## Leaf proteome of untreated holm oak (Quercus ilex subsp. ballota) seedlings from an Almería population [1-219 of 1754]

Leaves were taken from well-watered, uninoculated holm oak seedlings grown from acorns collected in Almería, southern Spain. These plants served as controls in an experiment testing drought and the root-rot oomycete Phytophthora cinnamomi, the two main drivers of oak decline in Mediterranean woodland. Proteins were identified against a protein set translated from the holm oak transcriptome.

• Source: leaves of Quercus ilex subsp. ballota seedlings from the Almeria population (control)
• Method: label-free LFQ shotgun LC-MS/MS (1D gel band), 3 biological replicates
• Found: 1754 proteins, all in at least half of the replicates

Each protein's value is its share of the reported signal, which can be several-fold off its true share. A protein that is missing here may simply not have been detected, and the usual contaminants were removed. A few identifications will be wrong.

| gene or accession | protein name | amount (%) |
| --- | --- | --- |
| qilexprot_16223rbcLRibulose | qilexprot_16223 | 14 |
| qilexprot_54853psbO33kDa | qilexprot_54853 | 7.5 |
| qilexprot_16230atpBATP | qilexprot_16230 | 6.1 |
| qilexprot_22084atpAATP | qilexprot_22084 | 3.5 |
| qilexprot_19522oeeBPhotosystem | qilexprot_19522 | 2.5 |
| qilexprot_9278rbcSRibulose | qilexprot_9278 | 2.2 |
| qilexprot_60502rbcRibulose | qilexprot_60502 | 2 |
| qilexprot_29072pgkPhosphoglycerate | qilexprot_29072 | 1.9 |
| qilexprot_29024glnGlutamine | qilexprot_29024 | 1.9 |
| qilexprot_33718bci3Stem | qilexprot_33718 | 1.6 |
| qilexprot_45790rcaRubisco | qilexprot_45790 | 1.3 |
| qilexprot_58105FBA2Probable | qilexprot_58105 | 1.3 |
| qilexprot_96At1g23740Quinone | qilexprot_96 | 1.2 |
| qilexprot_64454HrBP1Harpin | qilexprot_64454 | 1.2 |
| qilexprot_20172psadPhotosystem | qilexprot_20172 | 1.1 |
| qilexprot_59369oeeBPhotosystem | qilexprot_59369 | 1 |
| qilexprot_77826RCARibulose | qilexprot_77826 | 0.86 |
| qilexprot_30593oee1Oxygen-evolving | qilexprot_30593 | 0.83 |
| qilexprot_42864prkPhosphoribulokinase2.7 | qilexprot_42864 | 0.81 |
| qilexprot_74028ca1Carbonate | qilexprot_74028 | 0.75 |
| qilexprot_22086STR4Rhodanese-like | qilexprot_22086 | 0.71 |
| qilexprot_68295cp10Chloroplast | qilexprot_68295 | 0.7 |
| qilexprot_65604petCCytochrome | qilexprot_65604 | 0.69 |
| qilexprot_33732fbpSedoheptulose-1 | qilexprot_33732 | 0.68 |
| qilexprot_25617catCatalase1.11.1.6GO:000 | qilexprot_25617 | 0.67 |
| qilexprot_9854apxThylakoid | qilexprot_9854 | 0.58 |
| qilexprot_32011CSP41AChloroplast | qilexprot_32011 | 0.56 |
| qilexprot_57295plGSGlutamine | qilexprot_57295 | 0.56 |
| qilexprot_33379PTAC16Plastid | qilexprot_33379 | 0.51 |
| qilexprot_77237petACytochrome | qilexprot_77237 | 0.48 |
| qilexprot_4194LPDDihydrolipoyl | qilexprot_4194 | 0.46 |
| qilexprot_25524htrAHtrA-like | qilexprot_25524 | 0.44 |
| qilexprot_17563UGPAUTP--glucose-1-phosph | qilexprot_17563 | 0.43 |
| qilexprot_38437BAS12-Cys | qilexprot_38437 | 0.43 |
| qilexprot_51779GLYCSerine | qilexprot_51779 | 0.41 |
| qilexprot_41928gmdhMalate | qilexprot_41928 | 0.41 |
| qilexprot_42034IFR(+)-pinoresinol | qilexprot_42034 | 0.41 |
| qilexprot_48736cpr2PPIase5.2.1.8GO:00096 | qilexprot_48736 | 0.41 |
| qilexprot_32141EO2-methylene-furan-3-one | qilexprot_32141 | 0.4 |
| qilexprot_73724GDCSTAminomethyltransfera | qilexprot_73724 | 0.36 |
| qilexprot_16072cbbTTransketolase2.2.1.1 | qilexprot_16072 | 0.35 |
| qilexprot_49388dnaKChaperone | qilexprot_49388 | 0.32 |
| qilexprot_6108PRXIIBPeroxiredoxin-2B1.11 | qilexprot_6108 | 0.32 |
| qilexprot_4241ftsHATP-dependent | qilexprot_4241 | 0.31 |
| qilexprot_46752VDAC2Mitochondrial | qilexprot_46752 | 0.31 |
| qilexprot_36717cMDHMalate | qilexprot_36717 | 0.3 |
| qilexprot_77273clpAATPase | qilexprot_77273 | 0.3 |
| qilexprot_107ATPCATP | qilexprot_107 | 0.3 |
| qilexprot_14452glo1Glyoxalase | qilexprot_14452 | 0.29 |
| qilexprot_38312pom30Porin/voltage-depend | qilexprot_38312 | 0.29 |
| qilexprot_34912GAPNNADP-dependent | qilexprot_34912 | 0.27 |
| qilexprot_71100GAPAGlyceraldehyde-3-phos | qilexprot_71100 | 0.27 |
| qilexprot_32535PTAC16Plastid | qilexprot_32535 | 0.26 |
| qilexprot_35813cypPeptidyl-prolyl | qilexprot_35813 | 0.26 |
| qilexprot_10197sqdBUridine | qilexprot_10197 | 0.25 |
| qilexprot_62560cbbTTransketolase2.2.1.1G | qilexprot_62560 | 0.25 |
| qilexprot_4811gmdhMalate | qilexprot_4811 | 0.24 |
| qilexprot_74272tufAElongation | qilexprot_74272 | 0.24 |
| qilexprot_68090hsp70Putative | qilexprot_68090 | 0.24 |
| qilexprot_38522ATPAATP | qilexprot_38522 | 0.24 |
| qilexprot_74150lap2Leucine | qilexprot_74150 | 0.23 |
| qilexprot_39611rcaRibulose | qilexprot_39611 | 0.23 |
| qilexprot_6686CAB8Chlorophyll | qilexprot_6686 | 0.23 |
| qilexprot_36679TPIPutative | qilexprot_36679 | 0.22 |
| qilexprot_41918gcvPGlycine | qilexprot_41918 | 0.22 |
| qilexprot_6646cabChlorophyll | qilexprot_6646 | 0.22 |
| qilexprot_30095PNSL5Photosynthetic | qilexprot_30095 | 0.22 |
| qilexprot_61535mppBMitochondrial-process | qilexprot_61535 | 0.21 |
| qilexprot_1950pgmPhosphoglucomutase5.4.2 | qilexprot_1950 | 0.21 |
| qilexprot_64765atAlanine | qilexprot_64765 | 0.2 |
| qilexprot_8806SOD1Superoxide | qilexprot_8806 | 0.2 |
| qilexprot_75569gapBGlyceraldehyde-3-phos | qilexprot_75569 | 0.19 |
| qilexprot_67342FTSHATP-dependent | qilexprot_67342 | 0.19 |
| qilexprot_47404PETEPlastocyanin | qilexprot_47404 | 0.18 |
| qilexprot_33168CSP41BChloroplast | qilexprot_33168 | 0.18 |
| qilexprot_877SARED1Os05g0110300 | qilexprot_877 | 0.18 |
| qilexprot_25699fnrFerredoxin--NADP | qilexprot_25699 | 0.18 |
| qilexprot_67846alfFructose-bisphosphate | qilexprot_67846 | 0.18 |
| qilexprot_69746ABP19AAuxin-binding | qilexprot_69746 | 0.18 |
| qilexprot_67610GAPC2Glyceraldehyde-3-pho | qilexprot_67610 | 0.17 |
| qilexprot_60094BnaA04g05670DBnaA04g05670 | qilexprot_60094 | 0.17 |
| qilexprot_77633apxAscorbate | qilexprot_77633 | 0.17 |
| qilexprot_45484qorFlavoprotein | qilexprot_45484 | 0.17 |
| qilexprot_74560groELMolecular | qilexprot_74560 | 0.16 |
| qilexprot_20444iolSAldo/keto | qilexprot_20444 | 0.16 |
| qilexprot_46542oas1Cysteine | qilexprot_46542 | 0.16 |
| qilexprot_13099pom30Porin/voltage-depend | qilexprot_13099 | 0.16 |
| qilexprot_40635cTPITriosephosphate | qilexprot_40635 | 0.16 |
| qilexprot_40744gmdhMalate | qilexprot_40744 | 0.15 |
| qilexprot_71857GAPC3Glyceraldehyde-3-pho | qilexprot_71857 | 0.15 |
| qilexprot_22177atAlanine | qilexprot_22177 | 0.15 |
| qilexprot_73796At1g54780UPF0603 | qilexprot_73796 | 0.15 |
| qilexprot_30553IRLIsoflavone | qilexprot_30553 | 0.14 |
| qilexprot_13079PGLP1APhosphoglycolate | qilexprot_13079 | 0.14 |
| qilexprot_19161CHRCProbable | qilexprot_19161 | 0.14 |
| qilexprot_17912APX1L-ascorbate | qilexprot_17912 | 0.14 |
| qilexprot_21353PrxIIFMitochondrial | qilexprot_21353 | 0.14 |
| qilexprot_55403ATPsATP | qilexprot_55403 | 0.13 |
| qilexprot_49611groEL60 | qilexprot_49611 | 0.13 |
| qilexprot_20159cs1Cysteine | qilexprot_20159 | 0.13 |
| qilexprot_17740AFP1Peroxiredoxin | qilexprot_17740 | 0.13 |
| qilexprot_19339goGlycolate | qilexprot_19339 | 0.13 |
| qilexprot_77448PFTFPlastid | qilexprot_77448 | 0.13 |
| qilexprot_75554TPIP1Triosephosphate | qilexprot_75554 | 0.12 |
| qilexprot_26392PRXIIBPeroxiredoxin-2B1.1 | qilexprot_26392 | 0.12 |
| qilexprot_25456GLDCGlycine | qilexprot_25456 | 0.12 |
| qilexprot_51887At1g32220Uncharacterized | qilexprot_51887 | 0.12 |
| qilexprot_38452psbBPhotosystem | qilexprot_38452 | 0.12 |
| qilexprot_54237MOD1Enoyl-[acyl-carrier-p | qilexprot_54237 | 0.12 |
| qilexprot_62190aldFructose-bisphosphate | qilexprot_62190 | 0.12 |
| qilexprot_25100awdNucleoside | qilexprot_25100 | 0.12 |
| qilexprot_62658SARED1Os05g0110300 | qilexprot_62658 | 0.12 |
| qilexprot_11029CAS1L-3-cyanoalanine | qilexprot_11029 | 0.12 |
| qilexprot_26352awdNucleoside | qilexprot_26352 | 0.11 |
| qilexprot_57439PPD1PsbP-domain | qilexprot_57439 | 0.11 |
| qilexprot_46504ASP1Aspartate | qilexprot_46504 | 0.11 |
| qilexprot_25961DHAR2Glutathione | qilexprot_25961 | 0.11 |
| qilexprot_39453SHMT3Serine | qilexprot_39453 | 0.11 |
| qilexprot_67719ftsZChloroplast | qilexprot_67719 | 0.11 |
| qilexprot_78944PGSC0003DMG400015887Light | qilexprot_78944 | 0.11 |
| qilexprot_77783hsp1717.5 | qilexprot_77783 | 0.11 |
| qilexprot_46220CHIChalcone--flavonone | qilexprot_46220 | 0.11 |
| qilexprot_45393CYP37Peptidyl-prolyl | qilexprot_45393 | 0.1 |
| qilexprot_7000gapdhGlyceraldehyde | qilexprot_7000 | 0.1 |
| qilexprot_61251shm2Serine | qilexprot_61251 | 0.1 |
| qilexprot_32997mdhMalate | qilexprot_32997 | 0.1 |
| qilexprot_58269vatBV-type | qilexprot_58269 | 0.1 |
| qilexprot_19717ppiBPeptidyl-prolyl | qilexprot_19717 | 0.1 |
| qilexprot_61129TUFAElongation | qilexprot_61129 | 0.1 |
| qilexprot_20157SDR1(+)-neomenthol | qilexprot_20157 | 0.1 |
| qilexprot_72324hflCPutative | qilexprot_72324 | 0.099 |
| qilexprot_69207TPIP1Triosephosphate | qilexprot_69207 | 0.099 |
| qilexprot_39363glo1Glyoxalase | qilexprot_39363 | 0.097 |
| qilexprot_67398ENO1Enolase3.4.21.68 | qilexprot_67398 | 0.097 |
| qilexprot_79028psbAPhotosystem | qilexprot_79028 | 0.095 |
| qilexprot_10667GDCSHGlycine | qilexprot_10667 | 0.095 |
| qilexprot_58016gloAGlyoxalase | qilexprot_58016 | 0.095 |
| qilexprot_39018cat1Catalase | qilexprot_39018 | 0.093 |
| qilexprot_25508glpGermin-like | qilexprot_25508 | 0.092 |
| qilexprot_32559PGH1Enolase3.4.21.68 | qilexprot_32559 | 0.092 |
| qilexprot_43776lar(+)-pinoresinol | qilexprot_43776 | 0.091 |
| qilexprot_25766DHSOSorbitol | qilexprot_25766 | 0.091 |
| qilexprot_6745HCF136Photosystem | qilexprot_6745 | 0.09 |
| qilexprot_68160RPS130S | qilexprot_68160 | 0.09 |
| qilexprot_16893UP3Stress-response | qilexprot_16893 | 0.088 |
| qilexprot_28887psbCPhotosystem | qilexprot_28887 | 0.085 |
| qilexprot_38735NPQ4Photosystem | qilexprot_38735 | 0.085 |
| qilexprot_44693At4g13010Putative | qilexprot_44693 | 0.081 |
| qilexprot_73223CHRCProbable | qilexprot_73223 | 0.081 |
| qilexprot_685TIC32Short-chain | qilexprot_685 | 0.081 |
| qilexprot_37112ACR11DS12 | qilexprot_37112 | 0.081 |
| qilexprot_58767VDAC4Mitochondrial | qilexprot_58767 | 0.081 |
| qilexprot_64871psbs1Photosystem | qilexprot_64871 | 0.081 |
| qilexprot_65378corPutative | qilexprot_65378 | 0.08 |
| qilexprot_52145PPD4PsbP | qilexprot_52145 | 0.08 |
| qilexprot_26155CHRCProbable | qilexprot_26155 | 0.08 |
| qilexprot_68017cbbTTransketolase1.2.4.4 | qilexprot_68017 | 0.078 |
| qilexprot_16488cab1Chlorophyll | qilexprot_16488 | 0.078 |
| qilexprot_79169Sb03g011745Putative | qilexprot_79169 | 0.078 |
| qilexprot_75979dnaKDnaK1.3.1.74GO:004503 | qilexprot_75979 | 0.076 |
| qilexprot_38306fdhFormate | qilexprot_38306 | 0.075 |
| qilexprot_42691corNADPH-dependent | qilexprot_42691 | 0.074 |
| qilexprot_47105sHSPSmall | qilexprot_47105 | 0.074 |
| qilexprot_42162psaCPhotosystem | qilexprot_42162 | 0.074 |
| qilexprot_19742trxThioredoxin5.3.4.1 | qilexprot_19742 | 0.074 |
| qilexprot_65007pgmPhosphoglucomutase5.4. | qilexprot_65007 | 0.074 |
| qilexprot_4320TILTemperature-induced | qilexprot_4320 | 0.073 |
| qilexprot_41913apha_01567NADH:ubiquinone | qilexprot_41913 | 0.073 |
| qilexprot_2164KAT13-ketoacyl-CoA | qilexprot_2164 | 0.072 |
| qilexprot_25532fen1Ferritin1.16.3.1GO:00 | qilexprot_25532 | 0.07 |
| qilexprot_50064Lactoylglutathione | qilexprot_50064 | 0.07 |
| qilexprot_53069groELMolecular | qilexprot_53069 | 0.07 |
| qilexprot_29091CAB13Chlorophyll | qilexprot_29091 | 0.07 |
| qilexprot_77420algCPhosphomannomutase/ph | qilexprot_77420 | 0.07 |
| qilexprot_28343APX2APX21.11.1.11GO:00096 | qilexprot_28343 | 0.07 |
| qilexprot_48185PPA6Soluble | qilexprot_48185 | 0.069 |
| qilexprot_61196atp2ATP | qilexprot_61196 | 0.069 |
| qilexprot_65258pre8Proteasome | qilexprot_65258 | 0.069 |
| qilexprot_1941bci3Stem | qilexprot_1941 | 0.069 |
| qilexprot_59050HB26Pentapeptide | qilexprot_59050 | 0.068 |
| qilexprot_13946At5g10730AT5g10730/MAJ23_ | qilexprot_13946 | 0.068 |
| qilexprot_61660gutBSorbitol | qilexprot_61660 | 0.068 |
| qilexprot_17167hsp6060 | qilexprot_17167 | 0.067 |
| qilexprot_50083pgkPhosphoglycerate | qilexprot_50083 | 0.067 |
| qilexprot_55785eh3Epoxide | qilexprot_55785 | 0.066 |
| qilexprot_18792CTIMCTriosephosphate | qilexprot_18792 | 0.066 |
| qilexprot_52461UBA2AHeterogeneous | qilexprot_52461 | 0.066 |
| qilexprot_48709gmdhMalate | qilexprot_48709 | 0.065 |
| qilexprot_55473fbpPeptidyl-prolyl | qilexprot_55473 | 0.065 |
| qilexprot_33710PSAE1Photosystem | qilexprot_33710 | 0.064 |
| qilexprot_56587CBR2NADH-cytochrome | qilexprot_56587 | 0.063 |
| qilexprot_30252amtAminomethyltransferase | qilexprot_30252 | 0.063 |
| qilexprot_57046mMDHMalate | qilexprot_57046 | 0.063 |
| qilexprot_54628CPLD24Predicted | qilexprot_54628 | 0.062 |
| qilexprot_69602chiClass | qilexprot_69602 | 0.062 |
| qilexprot_37111ACR11DS12 | qilexprot_37111 | 0.061 |
| qilexprot_36527pKIWI502Fruit | qilexprot_36527 | 0.061 |
| qilexprot_1174SS656SS656 | qilexprot_1174 | 0.06 |
| qilexprot_55373At3g63540Thylakoid | qilexprot_55373 | 0.06 |
| qilexprot_2938casExtracellular | qilexprot_2938 | 0.059 |
| qilexprot_16236atpEATP | qilexprot_16236 | 0.059 |
| qilexprot_45339fmdAFormamidase3.5.1.- | qilexprot_45339 | 0.059 |
| qilexprot_53372LOXALipoxygenase1.13.11.1 | qilexprot_53372 | 0.058 |
| qilexprot_51732maeMalic | qilexprot_51732 | 0.058 |
| qilexprot_77638PBA1Proteasome | qilexprot_77638 | 0.057 |
| qilexprot_26491GRXS16Bifunctional | qilexprot_26491 | 0.057 |
| qilexprot_64461scsBSuccinyl-CoA | qilexprot_64461 | 0.057 |
| qilexprot_71847Fubp1Far | qilexprot_71847 | 0.056 |
| qilexprot_46485dnaKChaperone | qilexprot_46485 | 0.056 |
| qilexprot_72520FTRA1Ferredoxin-thioredox | qilexprot_72520 | 0.056 |
| qilexprot_14179DHARDehydroascorbate | qilexprot_14179 | 0.055 |
| qilexprot_40471ATPDATP | qilexprot_40471 | 0.055 |
| qilexprot_63680gapGlyceraldehyde-3-phosp | qilexprot_63680 | 0.054 |
| qilexprot_31771tefEF-Tu2.7.7.4 | qilexprot_31771 | 0.053 |
| qilexprot_16571lhca3Chlorophyll | qilexprot_16571 | 0.052 |
| qilexprot_43163XYLAXylose | qilexprot_43163 | 0.052 |
| qilexprot_52438petEFerredoxin | qilexprot_52438 | 0.052 |
| qilexprot_6596SHM4Serine | qilexprot_6596 | 0.052 |
| qilexprot_11103fahFumarylacetoacetase3.7 | qilexprot_11103 | 0.051 |

Rubisco large and small subunits, the PsbO subunit of the oxygen-evolving complex and the chloroplast ATP synthase alpha and beta subunits lead the list, as expected for a photosynthetic leaf. Calvin cycle enzymes such as phosphoglycerate kinase, phosphoribulokinase and Rubisco activase follow, alongside photorespiratory and antioxidant enzymes such as glutamine synthetase, serine hydroxymethyltransferase and catalase.